## Yersinia pestis adhE (Aldehyde-alcohol dehydrogenase)

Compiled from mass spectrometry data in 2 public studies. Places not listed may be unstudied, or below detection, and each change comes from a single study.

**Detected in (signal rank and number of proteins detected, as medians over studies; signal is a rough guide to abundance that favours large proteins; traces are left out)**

* cultured cells — #7 of 1600 (1 study)
* flea proventriculus (Yersinia pestis with Xenopsylla cheopis) — #140 of 1300 (1 study)

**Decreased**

* Yersinia pestis KIM10+ grown in LB broth at 37 °C to mid-exponential phase; hdfR deletion vs wild type, grown at 37 °C: 2.3x (n=5)